Title: Albumin (ALB) in Macaca mulatta

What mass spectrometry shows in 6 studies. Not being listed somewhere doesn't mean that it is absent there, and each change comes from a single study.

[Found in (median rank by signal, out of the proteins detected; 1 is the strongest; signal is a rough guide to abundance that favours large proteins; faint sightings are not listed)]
- seminal plasma — #1 of 1600 (1 study)
- cerebrospinal fluid — #2 of 750 (1 study)
- aqueous humor — #1 of 170 (1 study)
- entorhinal cortex — #27 of 1300 (1 study)
- primary visual cortex — #43 of 1200 (1 study)
- dorsolateral prefrontal cortex — #97 of 1100 (1 study)

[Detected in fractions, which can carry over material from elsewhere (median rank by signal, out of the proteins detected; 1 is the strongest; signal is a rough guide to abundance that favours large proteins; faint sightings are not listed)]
- amniotic fluid, depleted of abundant proteins — #28 of 1300 (1 study)
- prefrontal cortex, heat-stable fraction — #260 of 1200 (1 study)

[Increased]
- rejection ongoing vs surviving non-rejected graft — aqueous humor of rhesus macaques with porcine corneal xenografts — 1.5-fold (n=5)